Title: Hnrnpf (Heterogeneous nuclear ribonucleoprotein F), Mus musculus (entries 1 to 264 of 529)

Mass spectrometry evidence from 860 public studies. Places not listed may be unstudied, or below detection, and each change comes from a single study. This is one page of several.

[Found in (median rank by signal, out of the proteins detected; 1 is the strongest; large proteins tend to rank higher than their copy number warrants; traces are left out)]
- spleen T cells  no. 45 of 3300 (1 study)
- activated splenocytes  no. 58 of 5000 (1 study)
- kidney medullary cells  no. 61 of 4200 (1 study)
- bone marrow pro/pre-B cells  no. 61 of 4200 (1 study)
- mIMCD-3 cells  no. 68 of 5100 (2 studies, 26 to 110)
- CD4+ T cells  no. 75 of 6100 (9 studies, middle half 56 to 210)
- Hoxb8 progenitor cells  no. 67 of 4800 (1 study)
- round spermatids  no. 84 of 6100 (2 studies, 82 to 85)
- naive CD4+ T cells  no. 65 of 3500 (4 studies, 9 to 84)
- ML-1 cells  no. 93 of 7000 (1 study)
- naive CD8+ T cells  no. 76 of 4700 (2 studies, 56 to 97)
- Pfa1 cells  no. 73 of 4100 (1 study)
- preMegE bone marrow progenitors  no. 75 of 4200 (1 study)
- renal proximal tubule cells  no. 54 of 2000 (1 study)
- activated T cells  no. 57 of 2300 (1 study)
- splenic marginal zone B cells  no. 84 of 4900 (1 study)
- LSK hematopoietic stem and progenitor cells  no. 47 of 1500 (1 study)
- marginal zone B cells  no. 85 of 4900 (1 study)
- J774A.1 cells  no. 94 of 5900 (1 study)
- pancreatic cancer cells  no. 100 of 7100 (1 study)
- retinal progenitor cells  no. 86 of 4700 (1 study)
- B cells  no. 98 of 6000 (3 studies, 43 to 160)
- thymus  no. 120 of 7800 (3 studies, 60 to 210)
- induced regulatory T cells  no. 81 of 3800 (1 study)
- hepatoma cells  no. 120 of 8600 (1 study)
- KP-1 cells  no. 85 of 3600 (1 study)
- spleen B cells  no. 110 of 5900 (2 studies, 97 to 120)
- CD8+ T cells  no. 120 of 6500 (15 studies, middle half 78 to 190)
- pancreatic epithelial cells  no. 110 of 5400 (1 study)
- iKras PDAC cells  no. 110 of 5100 (1 study)
- cortical GFP-negative cells  no. 96 of 3900 (2 studies, 63 to 130)
- pluripotent stem cells  no. 130 of 7000 (1 study)
- hematopoietic progenitor cells  no. 130 of 6600 (1 study)
- head  no. 120 of 5800 (1 study)
- preCFU-E bone marrow progenitors  no. 110 of 4400 (1 study)
- pre-B cells  no. 88 of 3000 (2 studies, 27 to 150)
- bone marrow monocytes  no. 100 of 4100 (1 study)
- neuroblastoma tumor  no. 150 of 8200 (2 studies)
- MEF cells  no. 120 of 5100 (1 study)
- bone marrow stromal cells  no. 49 of 800 (1 study)
- colon (Mus musculus with Citrobacter rodentium)  no. 120 of 4700 (1 study)
- splenic CD4+ T cells  no. 72 of 1700 (1 study)
- activated B cells  no. 160 of 7800 (2 studies, 110 to 200)
- Hoxb8-derived neutrophils  no. 110 of 3900 (1 study)
- RAW264.7 cells  no. 120 of 3800 (6 studies, 51 to 240)
- primary myoblasts  no. 130 of 5000 (2 studies, 100 to 170)
- leukemia stem cells  no. 150 of 6100 (2 studies, 120 to 170)
- natural killer cells  no. 130 of 4600 (2 studies, 120 to 140)
- macrophages  no. 140 of 5500 (2 studies, 120 to 160)
- small cell lung cancer cells  no. 150 of 5700 (1 study)
- microglia  no. 150 of 5600 (10 studies, middle half 130 to 200)
- blood progenitor cells  no. 190 of 8300 (1 study)
- cortical neurons (Mus musculus with West Nile virus)  no. 140 of 4800 (1 study)
- AML cells  no. 160 of 5600 (1 study)
- embryonic cerebral cortex  no. 170 of 6200 (2 studies, 120 to 220)
- spinal cord macrophages  no. 200 of 8400 (1 study)
- somites  no. 190 of 7500 (1 study)
- bone marrow inflammatory monocytes  no. 180 of 6700 (1 study)
- lineage-negative bone marrow cells  no. 140 of 4000 (1 study)
- posterior presomitic mesoderm  no. 190 of 7400 (1 study)
- anterior presomitic mesoderm  no. 200 of 7500 (1 study)
- hematopoietic stem cells  no. 88 of 1500 (3 studies, 63 to 280)
- LM3 cells  no. 170 of 5800 (1 study)
- glomerular endothelial cells  no. 150 of 4000 (1 study)
- gastruloids  no. 160 of 5000 (1 study)
- intestinal organoids  no. 160 of 4600 (3 studies, 130 to 280)
- embryo head  no. 200 of 7400 (1 study)
- immortalized bone marrow-derived macrophages  no. 160 of 4400 (5 studies, 110 to 300)
- N9 microglia  no. 190 of 6300 (1 study)
- AML12 cells  no. 160 of 4100 (3 studies, 69 to 320)
- embryonic stem cells  no. 170 of 4900 (26 studies, middle half 120 to 220)
- neocortex  no. 180 of 5100 (1 study)
- BV-2 cells  no. 200 of 6000 (5 studies, 78 to 410)
- neural progenitor cells  no. 120 of 2400 (3 studies, 77 to 210)
- fetal liver HSPCs  no. 160 of 3800 (1 study)
- muscle stem cells  no. 200 of 5900 (2 studies, 120 to 280)
- γδT17 cells  no. 200 of 6100 (1 study)
- intestinal epithelial cells  no. 230 of 7300 (1 study)
- forearm bone  no. 210 of 6400 (1 study)
- Ba/F3 cells  no. 190 of 4900 (3 studies, 110 to 200)
- IMG microglial cells  no. 240 of 7700 (2 studies, 160 to 320)
- forebrain excitatory neurons  no. 190 of 4700 (1 study)
- cortical thymic epithelial cells  no. 150 of 2900 (1 study)
- Paneth cells (Mus musculus with Salmonella enterica)  no. 190 of 4600 (1 study)
- spleen  no. 220 of 6100 (13 studies, middle half 110 to 310)
- back skin  no. 170 of 3600 (1 study)
- NIH-3T3 cells  no. 180 of 4300 (9 studies, middle half 170 to 250)
- CGR8 cells  no. 220 of 6000 (1 study)
- cancer-associated fibroblasts  no. 210 of 5500 (1 study)
- T-cell blasts  no. 180 of 4100 (1 study)
- BMA3.1A7 cells  no. 210 of 5500 (1 study)
- Paneth cells  no. 190 of 4600 (1 study)
- osteoclasts  no. 170 of 3400 (1 study)
- cytotoxic T cells  no. 240 of 6600 (5 studies, 150 to 260)
- C2C12 myoblasts  no. 120 of 1700 (1 study)
- Pfa1 embryonic fibroblasts  no. 130 of 1900 (1 study)
- lymph node T cells  no. 240 of 7000 (1 study)
- spermatocytes  no. 240 of 7000 (1 study)
- pelvis  no. 230 of 6100 (1 study)
- Hepa 1-6 cells  no. 230 of 6100 (2 studies, 200 to 260)
- T cells  no. 220 of 5100 (4 studies, 39 to 350)
- lung adenocarcinoma cells  no. 230 of 5500 (1 study)
- tail tendon  no. 150 of 2300 (1 study)
- colon crypt stem cells  no. 130 of 1600 (1 study)
- lung tumor-derived cells  no. 140 of 1800 (1 study)
- fibroblasts  no. 260 of 6400 (2 studies, 230 to 280)
- forepaw  no. 190 of 3500 (1 study)
- ovary  no. 270 of 6900 (2 studies, 210 to 340)
- spermatogonia  no. 260 of 5900 (2 studies, 85 to 430)
- B16-F10 cells  no. 290 of 7400 (1 study)
- rod photoreceptors  no. 110 of 1100 (1 study)
- embryonic fibroblasts  no. 240 of 4800 (26 studies, middle half 220 to 390)
- calvaria  no. 240 of 4600 (1 study)
- intestine  no. 280 of 6000 (4 studies, 130 to 360)
- Neuro-2a cells  no. 260 of 5200 (4 studies, 170 to 460)
- inhibitory forebrain neurons  no. 220 of 3800 (1 study)
- blastocyst  no. 240 of 4200 (5 studies, 81 to 270)
- neural stem cells  no. 230 of 3600 (4 studies, 120 to 340)
- colon tuft cells  no. 110 of 830 (1 study)
- GT1-7 cells  no. 230 of 3700 (1 study)
- mast cells  no. 310 of 6600 (1 study)
- EpH4 cells  no. 170 of 1800 (1 study)
- Th17 cells  no. 270 of 4600 (2 studies, 80 to 460)
- mammary tumor cells  no. 210 of 2800 (2 studies, 76 to 350)
- MutuDC cells  no. 330 of 6400 (1 study)
- Th2 cells  no. 340 of 7200 (2 studies, 200 to 480)
- large intestine  no. 350 of 7300 (1 study)
- bone marrow neutrophils  no. 250 of 3700 (4 studies, 220 to 350)
- colon enterocytes  no. 160 of 1500 (1 study)
- femur  no. 260 of 3700 (2 studies, 200 to 310)
- C2C12 cells  no. 330 of 6100 (2 studies, 290 to 370)
- muscle satellite cells  no. 220 of 2700 (1 study)
- hepatocellular carcinoma tumor  no. 140 of 1100 (1 study)
- Hoxb8-derived macrophages  no. 310 of 5100 (2 studies, 240 to 380)
- lung fibroblasts  no. 360 of 7100 (1 study)
- 3T3-L1 adipocytes  no. 240 of 3000 (1 study)
- colon absorptive progenitor cells  no. 180 of 1600 (1 study)
- cochlea  no. 160 of 1300 (1 study)
- CT26 cells  no. 200 of 2100 (1 study)
- kidney glomerulus  no. 420 of 8800 (1 study)
- small intestine epithelium  no. 290 of 4200 (2 studies, 230 to 360)
- tenocytes  no. 360 of 6200 (1 study)
- blood myeloid cells  no. 350 of 6000 (1 study)
- peritoneal macrophages  no. 380 of 6800 (1 study)
- peritoneal exudate cells  no. 320 of 4700 (1 study)
- lung tumor  no. 320 of 5000 (2 studies, 160 to 490)
- mesangial cells  no. 270 of 3500 (1 study)
- activated CD4+ T cells  no. 320 of 4600 (2 studies, 280 to 360)
- liver-recruited macrophages  no. 320 of 4600 (1 study)
- neural retina  no. 370 of 6200 (2 studies, 360 to 380)
- MIN6 cells  no. 360 of 5600 (2 studies, 270 to 450)
- type II pneumocytes  no. 190 of 1600 (1 study)
- cortical cultures (Mus musculus with Human alphaherpesvirus 1)  no. 310 of 4100 (1 study)
- testis  no. 340 of 4800 (10 studies, middle half 150 to 670)
- cardiac outflow tract  no. 390 of 6200 (1 study)
- splenic red pulp macrophages  no. 400 of 6400 (1 study)
- intestinal crypt (Paneth cell-enriched)  no. 160 of 1000 (1 study)
- cecum  no. 330 of 4200 (1 study)
- colon secretory progenitor cells  no. 170 of 1100 (1 study)
- bone marrow  no. 270 of 2600 (5 studies, 100 to 330)
- granulosa cells  no. 300 of 3200 (1 study)
- reprogrammed hepatocytes  no. 330 of 3800 (1 study)
- alveolar macrophages  no. 340 of 4000 (1 study)
- cultured microglia  no. 450 of 7000 (1 study)
- monocytic MDSCs  no. 240 of 1900 (1 study)
- bEnd.3 cells  no. 400 of 5300 (2 studies, 330 to 480)
- cortical cultures  no. 370 of 4200 (1 study)
- liver endothelial cells  no. 370 of 4100 (1 study)
- astrocytes  no. 480 of 6800 (2 studies, 350 to 600)
- intestinal dendritic cells  no. 140 of 580 (1 study)
- stomach  no. 510 of 7700 (3 studies, 230 to 600)
- distal colon  no. 460 of 6000 (1 study)
- colon epithelial cells  no. 410 of 4700 (5 studies, 200 to 750)
- blood basophils  no. 360 of 3700 (1 study)
- CLU177 cells  no. 380 of 4100 (1 study)
- small intestine  no. 430 of 5200 (3 studies, 400 to 470)
- E0771 cells  no. 460 of 6000 (1 study)
- spinal cord neural stem cells  no. 440 of 5400 (1 study)
- brain endothelial cells  no. 330 of 3100 (7 studies, 120 to 780)
- lung  no. 430 of 5000 (22 studies, middle half 300 to 610)
- Hoxb8-FL cells  no. 310 of 2600 (1 study)
- spinal cord stem cell cultures  no. 430 of 4900 (1 study)
- myeloid-derived suppressor cells  no. 110 of 340 (1 study)
- colon  no. 350 of 3300 (12 studies, middle half 320 to 450)
- Y1 cells  no. 360 of 3400 (1 study)
- immortalized macrophages  no. 360 of 3400 (2 studies, 330 to 400)
- RIL-175 cells  no. 270 of 1900 (1 study)
- pancreatic cancer organoids  no. 450 of 5100 (1 study)
- PMJ2-R cells  no. 120 of 370 (1 study)
- lung neutrophils  no. 400 of 4000 (2 studies, 240 to 560)
- NCU10K cells  no. 380 of 3600 (1 study)
- KPK cells  no. 390 of 3700 (1 study)
- skin fibroblasts  no. 470 of 5400 (1 study)
- gonadal white adipocytes  no. 570 of 7600 (1 study)
- NSC-34 cells  no. 520 of 6300 (1 study)
- sublingual gland  no. 410 of 3900 (1 study)
- glomerulus  no. 430 of 4200 (5 studies, 310 to 1200)
- cortical astrocytes  no. 410 of 3900 (2 studies, 300 to 530)
- peritoneal mast cells  no. 460 of 4700 (1 study)
- MH22a cells  no. 540 of 6300 (1 study)
- nucleus pulposus  no. 440 of 4300 (1 study)
- MPC3 cells  no. 340 of 2500 (1 study)
- proximal colon  no. 520 of 5900 (1 study)
- intestinal crypts  no. 430 of 3800 (2 studies, 220 to 640)
- visceral adipose tissue  no. 560 of 6300 (2 studies, 340 to 780)
- bone marrow-derived dendritic cells  no. 390 of 2900 (2 studies, 290 to 480)
- bone marrow-derived macrophages  no. 430 of 3600 (13 studies, middle half 300 to 520)
- glomeruli  no. 720 of 9700 (1 study)
- hepatocytes  no. 530 of 5300 (4 studies, 300 to 1900)
- morula  no. 420 of 3300 (3 studies, 270 to 590)
- cone photoreceptors  no. 250 of 1100 (1 study)
- preosteoclasts  no. 560 of 5600 (1 study)
- intestinal villus  no. 250 of 1000 (1 study)
- calvarial osteoblasts  no. 550 of 4800 (1 study)
- jejunum  no. 540 of 4500 (4 studies, 320 to 650)
- pericytes  no. 560 of 5000 (1 study)
- Renca cells  no. 250 of 920 (1 study)
- thoracic aorta  no. 550 of 4400 (2 studies, 480 to 620)
- abscess interface (Mus musculus with Staphylococcus aureus)  no. 400 of 2200 (1 study)
- retina  no. 470 of 3000 (16 studies, middle half 280 to 630)
- primary hepatocytes  no. 620 of 4900 (2 studies, 500 to 740)
- intestinal juice  no. 170 of 360 (1 study)
- dorsal root ganglion macrophages  no. 380 of 1900 (1 study)
- podocytes  no. 650 of 5500 (2 studies, 320 to 990)
- gonadal adipose tissue  no. 710 of 6400 (1 study)
- ileum  no. 360 of 1600 (3 studies, 310 to 420)
- heart endothelial cells  no. 260 of 820 (1 study)
- cortical neurons  no. 640 of 4900 (9 studies, middle half 500 to 780)
- subcutaneous white adipose tissue  no. 720 of 6100 (3 studies, 710 to 1100)
- pancreatic islets  no. 700 of 5700 (6 studies, 340 to 940)
- primary neurons  no. 890 of 9200 (1 study)
- liver sinusoidal endothelial cells  no. 750 of 6500 (1 study)
- kidney abscess (Mus musculus with Staphylococcus aureus)  no. 430 of 2100 (1 study)
- lymph node fibroblastic reticular cells  no. 490 of 2800 (1 study)
- prostate  no. 520 of 3100 (2 studies, 360 to 680)
- bone marrow-derived dendritic cells (Mus musculus with Murine coronavirus)  no. 470 of 2600 (1 study)
- lung endothelial cells  no. 280 of 900 (1 study)
- RAW264.7 cells (Mus musculus with Streptococcus suis)  no. 500 of 2800 (1 study)
- subcutaneous adipose tissue  no. 750 of 6200 (2 studies, 590 to 900)
- ileum (Mus musculus with Schistosoma mansoni)  no. 320 of 1100 (1 study)
- cornea  no. 310 of 1000 (2 studies, 300 to 310)
- forebrain  no. 850 of 7600 (1 study)
- C2C12 myotubes  no. 600 of 3700 (4 studies, 110 to 1100)
- skin  no. 510 of 2600 (4 studies, 200 to 780)
- B16 cells  no. 740 of 5600 (1 study)
- oocytes and preimplantation embryos  no. 520 of 2600 (1 study)
- alveolar type 2 cells  no. 620 of 3700 (1 study)
- oocytes  no. 470 of 2000 (8 studies, middle half 250 to 720)
- LLC cells  no. 770 of 5500 (1 study)
- kidney  no. 730 of 4800 (28 studies, middle half 510 to 1000)
- cornea (Mus musculus with Homo sapiens)  no. 310 of 830 (1 study)
- pancreatic beta cells  no. 560 of 2700 (2 studies, 300 to 820)
- colon epithelium (Mus musculus with Citrobacter rodentium)  no. 860 of 6300 (1 study)
- pancreas  no. 750 of 4800 (4 studies, 460 to 1300)
- diaphragm  no. 860 of 6100 (1 study)
- embryo  no. 810 of 5400 (2 studies, 120 to 1500)
- TtT/GF cells  no. 490 of 2000 (1 study)
- bone marrow-derived macrophages (Mus musculus with Mycobacterium avium)  no. 520 of 2100 (1 study)
- hippocampal neurons  no. 970 of 7300 (2 studies, 890 to 1000)
- olfactory bulb  no. 710 of 3600 (3 studies, 660 to 1100)
- liver  no. 790 of 4500 (97 studies, middle half 640 to 1100)
- colonic mucus  no. 460 of 1500 (1 study)
- gastric epithelial cells  no. 800 of 4400 (1 study)
- embryonic heart ventricle  no. 270 of 500 (1 study)